# spuC-II Polyamine:pyruvate transaminase in Pseudomonas putida [Q88CJ8]

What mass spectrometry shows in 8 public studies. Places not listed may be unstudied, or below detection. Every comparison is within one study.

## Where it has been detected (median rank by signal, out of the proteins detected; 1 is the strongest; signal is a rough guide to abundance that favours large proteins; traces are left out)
- cultured cells  no. 710 of 2100 (8 studies, middle half 550 to 750)

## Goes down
- p-coumarate added to D-alanine and L-malate vs D-alanine and L-malate alone, in engineered Pseudomonas putida KT2440 strain grown in M9 minimal medium: 1.5-fold (n=3)
- CRISPRi PP_0368+PP_0528+PP_0812 vs control strain, in Pseudomonas putida KT2440 CRISPRi strains engineered for isoprenol production: 1.9-fold (n=3)
- CRISPRi PP_0368+PP_0751+PP_0812 vs control strain, in Pseudomonas putida KT2440 CRISPRi strains engineered for isoprenol production: 1.6-fold (n=3)
- CRISPRi PP_0812+PP_0813 vs control strain, in Pseudomonas putida KT2440 CRISPRi strains engineered for isoprenol production: 1.6-fold (n=3)
- CRISPRi PP_0812+PP_0815+PP_4189 vs control strain, in Pseudomonas putida KT2440 CRISPRi strains engineered for isoprenol production: 1.7-fold (n=3)
- CRISPRi PP_0812+PP_2136 vs control strain, in Pseudomonas putida KT2440 CRISPRi strains engineered for isoprenol production: 1.6-fold (n=3)